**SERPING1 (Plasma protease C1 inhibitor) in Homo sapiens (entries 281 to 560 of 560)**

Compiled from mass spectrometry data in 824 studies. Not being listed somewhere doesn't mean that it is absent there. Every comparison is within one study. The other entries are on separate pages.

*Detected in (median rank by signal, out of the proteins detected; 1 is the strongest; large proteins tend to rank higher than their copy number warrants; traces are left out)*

  MDA-MB-468 cells: #4800 of 11000 (1 study)
  iPSC-derived astrocytes: #3600 of 6000 (2 studies, 3000 to 4200)
  D283 Med cells: #4500 of 9600 (1 study)
  valve interstitial cells: #4100 of 7600 (1 study)
  municipal wastewater influent (microbial community with Homo sapiens): #4500 of 9000 (1 study)
  colon goblet cells: #3900 of 6800 (1 study)
  HEK293 cells: #4500 of 9000 (3 studies, 2600 to 6900)
  skin tumor: #3900 of 6500 (1 study)
  embryoid bodies: #4700 of 9500 (1 study)
  IMR-90 cells: #4200 of 7500 (1 study)
  Huh7 cells (Homo sapiens with MERS coronavirus): #4000 of 6900 (1 study)
  HFFF-TERT fibroblasts (Homo sapiens with human cytomegalovirus): #3700 of 5800 (1 study)
  hepatic stellate cells: #4000 of 6400 (1 study)
  umbilical vein endothelial cells: #4100 of 6500 (1 study)
  microglia: #4400 of 7200 (1 study)
  pericytes: #4200 of 6500 (1 study)
  COR-L24 cells: #4800 of 8500 (1 study)
  lentoid bodies: #4900 of 8700 (1 study)
  iPSC-derived midbrain progenitor cells: #4300 of 6700 (1 study)
  blood outgrowth endothelial cells: #4900 of 8300 (1 study)
  induced pluripotent stem cells: #4900 of 8000 (6 studies, 3800 to 5100)
  kidney tubular epithelial cells: #5300 of 9200 (1 study)
  embryonic stem cells: #4700 of 7200 (3 studies, 3700 to 4900)
  iPSC-derived cardiac cells: #4700 of 6800 (1 study)
  iPSC-derived cardiomyocytes: #6000 of 11000 (1 study)
  mobilized peripheral blood CD34+ cells: #5400 of 8300 (1 study)
  cardiac endothelial cells: #5500 of 8400 (1 study)
  U2OS cells: #5800 of 9300 (2 studies, 5000 to 6700)
  liver endothelial cells: #5700 of 8400 (1 study)
  foreskin fibroblasts: #6100 of 9000 (1 study)

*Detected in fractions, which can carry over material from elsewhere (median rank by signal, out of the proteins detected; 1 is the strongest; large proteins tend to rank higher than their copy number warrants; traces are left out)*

  iPSC-derived cardiomyocytes, culture medium: #1 of 1500 (1 study)
  JEG-3 cells, extracellular vesicles: #5 of 1600 (1 study)
  pericardial fluid, depleted of abundant proteins: #12 of 380 (1 study)
  blood, depleted of abundant proteins: #18 of 710 (1 study)
  blood plasma, perchloric acid-soluble fraction: #19 of 660 (1 study)
  cerebrospinal fluid, depleted of abundant proteins: #21 of 730 (4 studies, 7 to 41)
  blood plasma, depleted of abundant proteins: #18 of 460 (42 studies, middle half 12 to 27)
  HepaRG cells, culture medium: #14 of 260 (1 study)
  vitreous humor, depleted of abundant proteins: #13 of 210 (1 study)
  mesenchymal stromal cells, extracellular vesicles: #43 of 2200 (1 study)
  ascites, depleted of abundant proteins: #19 of 420 (1 study)
  ASC52telo cells, extracellular vesicles: #59 of 3700 (1 study)
  bronchoalveolar lavage fluid, depleted of abundant proteins: #34 of 1200 (2 studies, 21 to 48)
  cerebrospinal fluid, bead-enriched fraction: #30 of 880 (1 study)
  iPSC-derived astrocytes, culture medium: #57 of 3100 (1 study)
  blood serum, monomeric IgA1 fraction: #6 of 33 (1 study)
  blood serum, depleted of abundant proteins: #23 of 420 (21 studies, middle half 15 to 32)
  kidney machine perfusate, depleted of abundant proteins: #28 of 600 (1 study)
  JEG-3 cells, extracellular vesicles (Homo sapiens with Zika virus): #47 of 1600 (1 study)
  blood plasma, depleted of abundant proteins (Homo sapiens with Salmonella enterica): #23 of 350 (1 study)
  primary NK cells, extracellular vesicles: #61 of 1700 (1 study)
  blood plasma, extracellular vesicles: #41 of 740 (13 studies, middle half 28 to 100)
  dental calculus, insoluble fraction (microbial community with Homo sapiens): #26 of 290 (1 study)
  blood serum, extracellular vesicles: #38 of 580 (2 studies, 33 to 43)
  ascites, soluble fraction: #31 of 380 (1 study)
  cerebrospinal fluid, extracellular vesicles: #42 of 680 (2 studies, 8 to 76)
  ascites, extracellular vesicles: #67 of 1600 (2 studies, 10 to 120)
  cord blood plasma, depleted of abundant proteins: #20 of 140 (1 study)
  monocyte-derived macrophages, culture medium: #54 of 930 (1 study)
  aqueous humor, depleted of abundant proteins: #43 of 530 (1 study)
  blood serum, extracellular vesicles (Homo sapiens with Mycobacterium tuberculosis): #37 of 390 (1 study)
  blood serum, pH 3 detergent phase fraction: #24 of 140 (1 study)
  blood plasma, bead-enriched proteins: #32 of 240 (1 study)
  induced pluripotent stem cells, culture medium: #82 of 1600 (1 study)
  amniotic fluid, extracellular vesicles: #120 of 3400 (3 studies, 92 to 440)
  urine, extracellular vesicles: #82 of 1300 (10 studies, middle half 40 to 200)
  Man-13 embryonic stem cells, culture medium: #110 of 2300 (1 study)
  bone marrow mesenchymal stromal cells, culture medium: #110 of 1900 (1 study)
  hBMSC-TERT cells, culture medium: #34 of 180 (1 study)
  stem cells from human exfoliated deciduous teeth, culture medium: #120 of 2100 (1 study)
  aorta, anion exchange early peak: #93 of 1200 (1 study)
  dental pulp stem cells, culture medium: #140 of 2300 (1 study)
  adipose-derived mesenchymal stem cells, culture medium: #48 of 270 (1 study)
  MRC-5 cells, extracellular vesicles: #85 of 830 (1 study)
  hemodialysis filter membrane eluate, eluate: #100 of 1000 (1 study)
  primary hepatocytes, culture medium: #96 of 870 (1 study)
  blood plasma, extracellular vesicles (Homo sapiens with Leishmania infantum): #57 of 300 (1 study)
  wound fluid, peptide fraction (<30 kDa filtrate): #100 of 840 (1 study)
  platelets, secretome: #160 of 1900 (1 study)
  pancreatic cancer cell lines, culture medium: #160 of 1800 (1 study)
  blood serum, pH 7 detergent phase fraction: #51 of 170 (1 study)
  blood serum, pH 7 aqueous phase fraction: #51 of 170 (1 study)
  leukocyte- and platelet-rich fibrin, culture medium: #120 of 900 (1 study)
  endometrial stromal cells, culture medium: #98 of 620 (1 study)
  adipose-derived mesenchymal stromal cells, culture medium: #120 of 870 (4 studies, 38 to 210)
  Kelly cells, culture medium: #110 of 690 (1 study)
  amniotic fluid, depleted of abundant proteins (Homo sapiens with Human cytomegalovirus): #130 of 960 (1 study)
  endometrial tumor, extracellular vesicles: #130 of 900 (1 study)
  blood plasma, extracellular vesicles (Mus musculus with Homo sapiens with Plasmodium vivax): #68 of 250 (1 study)
  spinal microtissues, culture medium: #120 of 830 (1 study)
  adipocytes, culture medium: #170 of 1600 (1 study)
  synovial fluid, depleted of abundant proteins: #81 of 350 (1 study)
  NB-19 cells, culture medium: #120 of 750 (1 study)
  pancreatic cancer cell lines, cell surface: #280 of 3600 (1 study)
  osteochondral explant culture medium, culture medium: #100 of 450 (1 study)
  adipose-derived stem cells, culture medium: #130 of 700 (1 study)
  C91/PL cells, virions (Homo sapiens with Human T-lymphotropic virus 1): #240 of 2100 (1 study)
  articular cartilage explants, culture medium: #120 of 460 (1 study)
  bronchial epithelial cells, mucus: #350 of 4000 (1 study)
  aorta, anion exchange late peak: #200 of 1200 (1 study)
  breast adipose tissue, extracellular vesicles: #280 of 2300 (1 study)
  placenta, culture medium: #130 of 490 (1 study)
  SW480 cells, culture medium: #440 of 5100 (1 study)
  skin, cellular extract: #250 of 1500 (1 study)
  lung, soluble fraction: #310 of 2300 (1 study)
  aortic valve, core matrisome extract: #180 of 740 (1 study)
  aorta, whole extract: #240 of 1200 (1 study)
  keratinocytes, culture medium: #290 of 1600 (1 study)
  carotid atherosclerotic plaque, extracellular vesicles: #230 of 900 (1 study)
  aorta, heparin cation exchange peak: #340 of 1900 (1 study)
  pancreatic cancer cell lines, nucleus: #420 of 2800 (1 study)
  nasal epithelial cells, mucus: #500 of 4000 (1 study)
  liver, microsomes: #550 of 3800 (1 study)
  metastatic melanoma tissue, extracellular vesicles: #720 of 6000 (1 study)
  Huh7 cells, culture medium: #360 of 1400 (1 study)
  pancreatic stellate cells, culture medium: #460 of 2100 (1 study)
  iPSC-derived cardiac fibroblast matrix, decellularized extracellular matrix: #770 of 5700 (1 study)
  3D bone model, culture medium: #500 of 2300 (1 study)
  SUIT-2 cells, culture medium: #520 of 1900 (1 study)
  HCT116 cells, culture medium: #600 of 2500 (1 study)
  retina, lysis buffer extract: #810 of 4400 (1 study)
  cancer-associated fibroblasts, culture medium: #600 of 2300 (2 studies, 130 to 1100)
  HEK293 cells, culture medium: #650 of 2500 (1 study)
  vascular smooth muscle cells, extracellular vesicles: #920 of 3900 (1 study)
  angular gyrus, sarkosyl-insoluble fraction: #950 of 4000 (1 study)
  liver, low-speed pellet: #930 of 3600 (1 study)
  hippocampus, lysis buffer extract: #1100 of 4300 (1 study)

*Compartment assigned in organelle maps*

  cytosol (UniProt gives secreted): SGBS preadipocytes

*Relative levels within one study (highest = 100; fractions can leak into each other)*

  pleura cancer cell lines 100, ovary cancer cell lines 43, biliary tract cancer cell lines 38, bone cancer cell lines 26, down to kidney cancer cell lines 17
  hepatocytes 100, Kupffer cells 16, hepatic stellate cells 1, liver sinusoidal endothelial cells 1
  embryoid bodies 100, embryonic stem cells 74, foreskin fibroblasts 45
  embryoid bodies 100, embryonic stem cells 56, foreskin fibroblasts 31
  ALL-PO cells 100, NALM-16 cells 51, MHH-CALL-2 cells 35, MOLT-16 cells 26, down to RCH-ACV cells 7
  white adipose tissue 100, stromal vascular fraction 44, adipocytes 39
  Huh7 cells 100, PLC/PRF/5 cells 41, SNU-387 cells 21, PH5CH hepatocytes 20, down to HuH-1 cells 2
  cancer-associated fibroblasts culture medium 100, lung cancer cell lines culture medium 42, colorectal cancer cell lines culture medium 23, pancreatic cancer cell lines culture medium 21
  Huh7 cells 100, PLC/PRF/5 cells 40, PH5CM-LTb1 cells 25, SNU-387 cells 21, down to HuH-1 cells 2
  GIN31 cells membranes 100, GIN8 cells membranes 36, GIN28 cells membranes 31
  gastric tumor stroma 100, gastric tumor tissue immune cells 35, gastric tumor tissue 22
  fractions of aorta: anion exchange early peak 100, anion exchange late peak 20, whole extract 15
  fractions of aorta: whole extract 100, anion exchange late peak 96, heparin cation exchange peak 42

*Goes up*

  human A431 epidermoid carcinoma cells; gefitinib (48 h) vs untreated, both with control siRNA: 2-fold (n=3)
  human ASC/TERT1 adipose-derived mesenchymal stem cells carrying an empty vector; osteogenic induction for 14 days vs growth medium (day 0), mock control cells: 3.2-fold (n=3)
  Top14 abundant-protein-depleted blood plasma from adult humans; COVID-19 pneumonia vs healthy donors: 1.8-fold (n=10)
  serum from mothers in a mother-infant cohort; 3 months postpartum vs third trimester of pregnancy: 1.8-fold (n=22)
  concentrated conditioned medium of human bone marrow-derived multipotent stromal cells cultured in serum-free medium; IFN-gamma vs untreated: 6.5-fold (n=4)
  concentrated conditioned medium of human bone marrow-derived multipotent stromal cells cultured in serum-free medium; CHIR99021 plus IFN-gamma vs untreated: 2.4-fold (n=4)
  conditioned medium of human bone marrow mesenchymal stromal cells; immature osteoblasts vs mesenchymal stromal cells: quantified only in Osteoblast medium (n=4)
  cerebrospinal fluid from human donors; 0.1% blood spike-in vs no blood: 1.6-fold (n=4)
  cerebrospinal fluid from human donors; 1% blood spike-in vs no blood: 11-fold (n=4)
  colorectal cancer patient-derived organoid cells expanded in culture; interferon gamma (600 ng/ml, 48 h) vs DMSO vehicle control: 32-fold (n=3)
  colorectal carcinoma tissue vs colorectal adenoma tissue; colorectal cancer vs adenoma: 1.5-fold (n=30)
  conditioned basal media from primary human coronary artery smooth muscle cells; wild-type anastellin (30 µM, 24 h) vs untreated: 4-fold (n=3)
  conditioned basal media from primary human coronary artery smooth muscle cells; L37AY40A mutant anastellin (30 µM, 24 h) vs untreated: 4.9-fold (n=3)
  embryoid bodies differentiated from human HS980 embryonic stem cells vs human HS980 embryonic stem cells; embryoid body differentiation vs undifferentiated stem cells: 1.8-fold (n=3)
  pan-cytokeratin-positive keratinocytes laser-microdissected from FFPE skin biopsies of people; toxic epidermal necrolysis vs healthy skin: 4.6-fold (n=5)
  laser-microdissected epithelial cells from human fallopian tube lesions and high-grade serous carcinoma; invasive carcinoma vs FOXJ1-negative epithelium: 2.2-fold (n=6)
  conditioned medium of patient-derived human glioblastoma cell lines MGG4, MGG6 and MGG8; differentiated glioma cells vs glioma stem-like cells: quantified only in differentiated cells (n=3)
  3D spheroids of primary human hepatocytes; serum-free substitute vs fetal bovine serum at seeding, 1 week culture: 1.6-fold (n=4)
  3D spheroids of primary human hepatocytes; serum-free substitute vs fetal bovine serum at seeding, 3 weeks culture: 1.8-fold (n=4)
  human embryonic stem cell-derived skeletal muscle myotubes (GENEA016 line) differentiated in culture; testosterone, follistatin and myokine cocktail combined vs untreated: 1.6-fold (n=3)
  human Huh7 hepatoma cells; 10 mM FAC vs untreated: 1.8-fold (n=4)
  human Huh7 hepatoma cells; 10 mM FAC with copper vs untreated: 1.9-fold (n=4)
  cultured human umbilical vein endothelial cells; interferon gamma vs untreated: 2.6-fold (n=3)
  proliferative early-passage human IMR90 lung fibroblasts; hydrogen peroxide (2 h, lysed 24 h later) vs untreated: 2.3-fold (n=3)
  day-12 induced neurons derived from human H9 embryonic stem cells; FAM134A/B/C, TEX264 and CCPG1 quintuple knockout vs wild type: 1.5-fold (n=3)
  infrarenal abdominal aorta tissue from human adults; aneurysm tissue without thrombus vs control aorta: 2.5-fold (n=5)
  intestinal biopsies (ileum or colon) from newly diagnosed, treatment-naive patients and healthy controls; Crohn's disease vs healthy control: 2.3-fold (n=67)
  human induced pluripotent stem cells differentiated into keratinocytes in culture; day 17 of differentiation vs day 0: 4.5-fold (n=5)
  human Ff-I01 iPSCs differentiated into hepatocyte-like cells in 2D culture; day 13 of differentiation vs day 0 iPSCs: 1.7-fold (n=3)
  human Ff-I01 iPSCs differentiated into hepatocyte-like cells in 2D culture; day 17 of differentiation vs day 0 iPSCs: 6.4-fold (n=2)
  human Ff-I01 iPSCs differentiated into hepatocyte-like cells in 2D culture; day 21 of differentiation vs day 0 iPSCs: 5.7-fold (n=3)
  human MCF7 breast cancer cells; long-term estrogen-deprived (LTED) cells in their own estrogen-free medium vs parental cells in normal medium: 6.5-fold (n=3)
  human MDA-MB-231 breast cancer cells; WEHI-092 (6 h) vs DMSO: 1.6-fold (n=5)
  human mesenchymal stem cells during induced adipogenic differentiation; day 2 vs day 0 of adipogenic induction, no inhibitor: 6.6-fold (n=3)
  in vitro polarized macrophages derived from blood monocytes of healthy donors; M1 polarization (LPS + IFN-gamma) vs M2 polarization (IL-4 + IL-13): quantified only in M1 macrophages (n=3)
  human NCI-H1944 lung adenocarcinoma cells; IFN-γ (24 h) vs no IFN-γ, both with negative control siRNA: 2.3-fold (n=3)
  human NCI-H1944 lung adenocarcinoma cells; IFN-γ (48 h) vs no IFN-γ, both with negative control siRNA: 2.1-fold (n=3)
  human NCI-H1944 lung adenocarcinoma cells; IFN-γ (24 h) vs no IFN-γ, both with PTP4A1 siRNA: 3-fold (n=3)
  human NCI-H1944 lung adenocarcinoma cells; IFN-γ (48 h) vs no IFN-γ, both with PTP4A1 siRNA: 2.9-fold (n=3)
  formalin-fixed paraffin-embedded pancreas tissue from people; pancreatic ductal adenocarcinoma vs normal: 3.6-fold (n=9)
  human ReNcell neural stem cells differentiated into neurons; day 18 vs day 0 of neuronal induction, 2D culture: 4.1-fold (n=2)
  human ReNcell neural stem cells differentiated into neurons; day 18 vs day 0 of neuronal induction, 3D culture: 1.4-fold (n=2)
  laser-microdissected grey matter of temporal cortex from human post-mortem brain; semantic dementia vs non-demented controls: 1.7-fold (n=22)
  PMA-differentiated human THP-1 macrophages; MVA infection (12 h) vs mock-infected (12 h): 3.5-fold (n=2)
  PMA-differentiated human THP-1 macrophages; MVA infection with cytosine arabinoside (12 h) vs mock-infected (12 h): 3.5-fold (n=2)
  PMA-differentiated human THP-1 macrophages; heat-inactivated MVA (12 h) vs mock-infected (12 h): 2-fold (n=2)
  serum-free conditioned medium from PMA-differentiated human THP-1 macrophages; M1 polarisation (IFN-γ and LPS) vs unpolarised M0: quantified only in M1 (n=3)
  secretome (serum-free conditioned medium) of PMA-differentiated human THP-1 macrophages; M1 polarization (LPS + IFN-γ, 24 h) vs resting M0, wild-type cells: 980-fold (n=3)
  secretome (serum-free conditioned medium) of PMA-differentiated human THP-1 macrophages; M1 polarization (LPS + IFN-γ, 24 h) vs resting M0, serglycin knockout cells: 430-fold (n=3)
  PMA-differentiated human THP-1 macrophages; M1-like polarization (IFN-gamma + LPS) vs M0 macrophages: quantified only in M1 (n=3)
  human TOV-112D ovarian cancer cells treated with transfection reagent; tRNALeu(TAA) transfection vs no tRNA, both with 100 nM camptothecin: 3.2-fold (n=3)
  human naive pluripotent stem cells differentiated in 2D culture toward trophectoderm; 2% DMSO vs N2B27 medium without DMSO: 2.6-fold
  tissue-engineered human veins; reconditioning with whole blood vs decellularized: 4.7-fold (n=15)

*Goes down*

  adrenal gland tissue from children; adrenocortical tumour vs normal adrenal tissue: 2.1-fold (n=32)
  large extracellular vesicles isolated from blood plasma of healthy adults; 7 days storage vs immediate processing, citrate tube: 5.8-fold (n=3)
  serum from human adults depleted of abundant proteins; 4 months after COVID-19 vs acute phase: 1.6-fold (n=16)
  concentrated conditioned medium of human bone marrow-derived multipotent stromal cells cultured in serum-free medium; CHIR99021 vs untreated: 1.6-fold (n=4)
  concentrated conditioned medium of human bone marrow-derived multipotent stromal cells cultured in serum-free medium; CHIR99021 plus IFN-gamma vs IFN-gamma alone: 2.7-fold (n=4)
  surgically resected breast tissue from patients with triple-negative breast cancer; triple-negative breast tumor vs matched adjacent non-tumor tissue: 2.6-fold (n=9)
  human Calu-3 cells; SARS-CoV-2 infection (24 h) vs mock: 2.5-fold (n=3)
  engineered cardiac microtissues from human embryonic stem cell-derived cardiomyocytes and fibroblasts; hESC-macrophage engraftment vs no macrophages, day 3: 1.7-fold (n=7)
  colon tissue of patients with metastatic colorectal cancer; primary colorectal carcinoma vs normal adjacent mucosa: 2.8-fold (n=4)
  colon tissue from colorectal cancer patients; colorectal cancer tumor vs adjacent normal tissue: 1.7-fold (n=45)
  human neural stem cells differentiated in culture for 14 days vs human neural stem cells in culture; 14 days of differentiation (PBS) vs undifferentiated: 1.6-fold (n=3)
  purified Chlamydia trachomatis L2 elementary bodies after incubation with human serum; normal human serum vs heat-inactivated human serum: 1.9-fold (n=3)
  culture medium of differentiated human HepaRG cells; 5 µM tebufenpyrad (24 h) vs DMSO solvent control: 2.3-fold (n=3)
  culture medium of differentiated human HepaRG cells; 10 µM tebufenpyrad (24 h) vs DMSO solvent control: 6.8-fold (n=3)
  culture medium of differentiated human HepaRG cells; 10 µM tebufenpyrad vs DMSO solvent control, 4 h: 2.6-fold (n=3)
  culture medium of differentiated human HepaRG cells; 10 µM tebufenpyrad vs DMSO solvent control, 8 h: 2.3-fold (n=3)
  culture medium of differentiated human HepaRG cells; 10 µM tebufenpyrad vs DMSO solvent control, 24 h: 3.9-fold (n=3)
  immature hepatocytes (day 16 of differentiation) derived from human embryonic stem cells; HNF4A DNA-binding domain deletion vs wild type, at day 16: quantified only in Day 16 WT (n=4)
  human Huh7 hepatoma cells; MERS-CoV infection (24 h) vs mock: 1.8-fold (n=3)
  secretome (conditioned medium) of human Huh-7 cells; 5 uM alpha-amanitin (24 h) vs DMSO control: 2.7-fold (n=2)
  proliferative early-passage human IMR90 lung fibroblasts; Inflachromene (5 days) vs untreated: 10-fold (n=3)
  human hiPSC-derived Ngn2-induced neurons vs human hiPSCs; Ngn2-induced neurons (18 days) vs hiPSCs: 5.3-fold (n=2)
  H9 human embryonic stem cells differentiating into induced neurons by NGN2 induction; day 2 vs day 0 of neuronal differentiation: 1.6-fold (n=2)
  H9 human embryonic stem cells differentiating into induced neurons by NGN2 induction; day 6 vs day 0 of neuronal differentiation: 1.7-fold (n=2)
  H9 human embryonic stem cells differentiating into induced neurons by NGN2 induction; day 8 vs day 0 of neuronal differentiation: 1.5-fold (n=2)
  H9 human embryonic stem cells differentiating into induced neurons by NGN2 induction; day 10 vs day 0 of neuronal differentiation: 1.4-fold (n=2)
  H9 human embryonic stem cells differentiating into induced neurons by NGN2 induction; day 12 vs day 0 of neuronal differentiation: 1.7-fold (n=2)
  human iPSC-derived cells carrying doxycycline-inducible NGN2, cultured feeder-free; day 7 of neuronal induction vs undifferentiated iPSCs: quantified only in iPSC (n=3)
  human iPSC-derived cells carrying doxycycline-inducible NGN2, cultured feeder-free; day 14 of neuronal induction vs undifferentiated iPSCs: quantified only in iPSC (n=3)
  human induced pluripotent stem cells 201B7 vs human dermal fibroblasts HDF1388 in culture; iPSC 201B7 vs parental dermal fibroblasts: 1.5-fold (n=3)
  human iPSC-derived endothelial cells vs human induced pluripotent stem cells; iPSC-derived endothelial cells (day 21) vs undifferentiated iPSCs: quantified only in iPSC (n=3)
  human induced pluripotent stem cells differentiated into keratinocytes in culture; passage 0 vs day 17 of differentiation: 2.4-fold (n=5)
  human KOLF2.1J iPSCs differentiated into neurons in culture; day 3 of neuronal differentiation vs undifferentiated iPSCs: 5-fold (n=5)
  human Ff-I01 iPSCs differentiated into hepatocyte-like cells in 2D culture; day 4 of differentiation vs day 0 iPSCs: 2.9-fold (n=2)
  human Ff-I01 iPSCs differentiated into hepatocyte-like cells in 2D culture; day 9 of differentiation vs day 0 iPSCs: 1.6-fold (n=3)
  human Ff-I01 iPSCs differentiated into hepatocyte-like cells in 2D culture; day 11 of differentiation vs day 0 iPSCs: 1.5-fold (n=3)
  culture medium of human kidney PDGFRβ+ mesenchymal cells; TGF-β1 (96 h) vs untreated: 1.6-fold (n=3)
  left ventricular myocardial tissue of human adults; aortic valve stenosis vs mitral valve regurgitation: 1.6-fold (n=17)
  surgically resected lung tissue from lung adenocarcinoma patients; lung adenocarcinoma vs matched adjacent normal lung: 2.7-fold (n=22)
  lung tissue of non-small cell lung cancer patients; lung tumor vs normal tumor-adjacent tissue: 1.8-fold (n=25)
  serum-free culture medium of human MDA-MB-231 breast cancer cells; palbociclib (7 days) vs DMSO: 1.5-fold (n=3)
  WHO grade I meningioma tumour tissue from patients; formalin-fixed paraffin-embedded vs fresh frozen preservation: 1.6-fold (n=8)
  primary human monocyte-derived macrophages differentiated in vitro from blood CD14+ monocytes; M2a (M-CSF, then IL-4 and IL-13) vs M1 (GM-CSF, then LPS and IFN-γ): quantified only in M1 (n=4)
  human induced pluripotent stem cell-derived retinal pigment epithelium monolayers; 12 h after enzymatic dissociation vs undissociated monolayer: 1.7-fold (n=3)
  human induced pluripotent stem cell-derived retinal pigment epithelium monolayers; 48 h after enzymatic dissociation vs undissociated monolayer: 2.2-fold (n=3)
  in vitro differentiated human SGBS adipocytes; rosiglitazone vs DMSO (8 days): 1.8-fold (n=3)
  in vitro differentiated human SGBS adipocytes; 10 µM TBBPS vs DMSO (8 days): 1.8-fold (n=4)
  skin biopsies of human volunteers and psoriasis patients; psoriatic lesional skin vs healthy skin: 2.2-fold (n=5)
  skin biopsies of human volunteers and psoriasis patients; lesional vs normally looking skin of psoriasis patients: 1.5-fold (n=5)
  skin tape strips from adults with moderate-to-severe atopic dermatitis, abrocitinib arm; abrocitinib 4 weeks vs before treatment, lesional skin: 3.4-fold (n=11)
  human pluripotent stem cells differentiating into cerebral organoids; 4 days vs 0 min of differentiation: 2-fold (n=4)
  human pluripotent stem cells differentiating into cerebral organoids; 8 days vs 0 min of differentiation: 1.7-fold (n=4)

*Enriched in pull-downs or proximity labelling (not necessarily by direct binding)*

  pooled human plasma affinity-enriched on Strep-Tactin resin with a tagged bait; streptolysin O pull-down vs GFP pull-down: 14-fold (n=3, technical repeats)
  pooled human plasma affinity-enriched on Strep-Tactin resin with a tagged bait; streptolysin O pull-down vs C5a peptidase pull-down: 6.1-fold (n=3, technical repeats)
  pooled human plasma affinity-enriched on Strep-Tactin resin with a tagged bait; streptolysin O pull-down vs C5a peptidase pull-down, undiluted plasma: quantified only in SLO 100% (n=3, technical repeats)
  Strep-Tactin pull-downs from pooled human blood plasma; streptolysin O pull-down vs GFP alone, undiluted plasma: 8.6-fold (n=3, technical repeats)
  Strep-Tactin pull-downs from pooled human blood plasma; streptolysin O pull-down vs GFP alone, plasma diluted to 50%: 4-fold (n=3, technical repeats)
  culture medium of human 293T cells; biotinylated glycoproteins vs non-biotinylated background, parental cells: quantified only in PAR secretome (n=4)

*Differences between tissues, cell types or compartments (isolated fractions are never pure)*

  Homo sapiens A549 cells; late vs early endosomes, infected without amphotericin B: 3.2-fold higher (n=3)
  guanidine-HCl extracts of thoracic aortic aneurysm tissue from patients; anion exchange early peak vs protein extract: 5.4-fold higher (n=3)
  guanidine-HCl extracts of thoracic aortic aneurysm tissue from patients; anion exchange late peak vs early peak: 4.4-fold lower (n=3)
  guanidine-HCl extracts of thoracic aortic aneurysm tissue from patients; heparin cation exchange peak vs protein extract: 2.5-fold lower (n=4)
  Homo sapiens ascites; EV-rich SEC fraction vs bulk protein SEC fraction: 9.5-fold lower (n=12)
  Homo sapiens blood serum; IgA1 immune complex fraction vs monomeric IgA1 fraction: quantified only in monomeric IgA1 (n=11)
  Homo sapiens blood serum; polymeric IgA1 fraction vs monomeric IgA1 fraction: 170-fold lower (n=9)
  extracellular vesicles isolated by density gradient from postmortem brain tissue of individuals with Alzheimer's disease; density fraction 4 (endo-lysosomal-enriched EVs) vs fraction 1 (plasma membrane-enriched EVs): 2.4-fold lower (n=8)
  extracellular vesicles isolated by density gradient from postmortem brain tissue of individuals with Alzheimer's disease; density fraction 8 vs fraction 1: 2.9-fold lower (n=5)
  Homo sapiens culture medium; CAF secretome vs colorectal cancer cell secretome: 3-fold higher (n=9)
  Homo sapiens CD4+ T cells; nucleus vs cytosol, resting cells: 2-fold higher (n=3)
  Homo sapiens cerebrospinal fluid; extracellular vesicles vs input CSF: 2.8-fold lower (n=2, technical repeats)
  Homo sapiens extracellular vesicles; cerebrospinal fluid vs blood plasma, medulloblastoma patients: 1.8-fold lower (n=3)
  Homo sapiens; foreskin fibroblasts vs HS980 embryonic stem cells: 1.8-fold lower (n=3)
  Homo sapiens; tumor cell regions vs cancer-associated fibroblast regions: 4.6-fold lower (n=3)
  Homo sapiens; hepatic stellate cells vs hepatocytes: 78-fold lower (n=3)
  Homo sapiens; liver sinusoidal endothelial cells vs hepatocytes: 260-fold lower (n=3)
  serum-free conditioned medium of human MRC5 lung fibroblasts; extracellular vesicle fraction vs soluble factor fraction: 6.1-fold lower (n=5)
  Homo sapiens; ductal organoids vs exocrine tissue: quantified only in Exocrine tissue (n=2)
  Homo sapiens; islets vs exocrine tissue, non-pregnant: 2.5-fold lower (n=6)
  Homo sapiens; stroma vs tumor epithelium: 8.2-fold higher (n=15)
  Homo sapiens; PC3 vs 22RV1 cells, both vehicle controls in full medium: 2.7-fold lower (n=2)
  Homo sapiens; red blood cells vs dermal interstitial fluid: 230-fold lower (n=5)
  Homo sapiens; skull vs pelvis: 1.5-fold higher (n=15)
  Homo sapiens; subacromial bursa vs supraspinatus tendon: 2.7-fold lower (n=7)
  Homo sapiens; fibroblast-like synoviocytes vs mesenchymal stromal cells: 11-fold higher (n=5)
  Homo sapiens; synovial fluid vs blood plasma: 2.3-fold lower (n=9)
  Homo sapiens; whole adipose tissue vs stromal vascular fraction: 2.4-fold higher (n=7)